# IMPA1 – Importin subunit alpha-1 in Arabidopsis thaliana

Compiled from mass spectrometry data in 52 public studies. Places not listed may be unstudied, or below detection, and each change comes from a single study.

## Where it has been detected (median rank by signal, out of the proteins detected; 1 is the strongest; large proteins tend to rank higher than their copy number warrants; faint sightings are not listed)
  embryo [#230 of 1900 (1 study)]
  cultured cells [#620 of 3500 (3 studies, 560 to 1200)]
  cell suspension culture [#930 of 4800 (1 study)]
  seedling [#1000 of 3800 (19 studies, middle half 800 to 1500)]
  root [#1400 of 5700 (6 studies, 490 to 2000)]
  leaf epidermis [#1200 of 3700 (1 study)]
  seed [#1300 of 4600 (2 studies, 560 to 2100)]
  leaf trichomes [#620 of 940 (1 study)]
  rosette [#1200 of 3100 (4 studies, 980 to 2100)]
  whole plant [#1500 of 4600 (5 studies, 930 to 2500)]
  mature pollen [#1500 of 3700 (1 study)]
  shoot [#1900 of 5200 (4 studies, 1200 to 2500)]
  leaf epidermis (Arabidopsis thaliana with Fusarium graminearum) [#1600 of 3600 (1 study)]
  seedling (Arabidopsis thaliana with Actinacidiphila cocklensis) [#1400 of 2400 (1 study)]
  seedling (Arabidopsis thaliana with Actinacidiphila bryophytorum) [#1400 of 2400 (1 study)]
  leaf [#1800 of 3200 (5 studies, 1400 to 2100)]
  dry seed [#1800 of 2800 (1 study)]

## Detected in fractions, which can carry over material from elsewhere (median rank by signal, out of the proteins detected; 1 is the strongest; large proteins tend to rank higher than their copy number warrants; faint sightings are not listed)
  cell suspension culture, soluble fraction [#210 of 6000 (1 study)]
  root, plasma membrane [#1300 of 4800 (1 study)]

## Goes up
  proUBQ10::sfGFP-MfnG (OMY-producing) vs wild type, in shoots of 14-day-old Arabidopsis thaliana seedlings grown on MS Gelzan plates: 2x (n=3)

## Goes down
  48 h vs 26 h after imbibition, in seeds of Arabidopsis thaliana Col-0: 2.5x (n=3)
  96 h white light vs 0 h (etiolated), in whole seedlings of Arabidopsis thaliana Col-0 grown 3 days in the dark: 1.5x (n=3)

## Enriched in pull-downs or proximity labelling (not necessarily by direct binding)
  GBPL3-TurboID-3HA pull-down vs wild-type control pull-down, in streptavidin pull-downs from biotin-treated 7-day-old Arabidopsis thaliana seedlings: 3.5x (n=2)

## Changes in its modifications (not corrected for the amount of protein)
  S189 phosphorylation (Q96321): phosphite vs phosphate-starved, in Arabidopsis thaliana suspension cell cultures: 3.9x higher (n=3)